Fibrous sheath CABYR-binding protein (Fscb) in Rattus norvegicus

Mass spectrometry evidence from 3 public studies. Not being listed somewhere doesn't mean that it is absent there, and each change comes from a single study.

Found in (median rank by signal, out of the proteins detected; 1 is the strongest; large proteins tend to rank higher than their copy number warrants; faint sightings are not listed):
* testis — no. 1600 of 2900 (3 studies, 1300 to 2100)

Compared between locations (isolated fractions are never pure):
* Rattus norvegicus | testis vs liver, both fresh frozen | quantified only in testis frozen (n=4)
* Rattus norvegicus | testis vs kidney | quantified only in testis (n=4)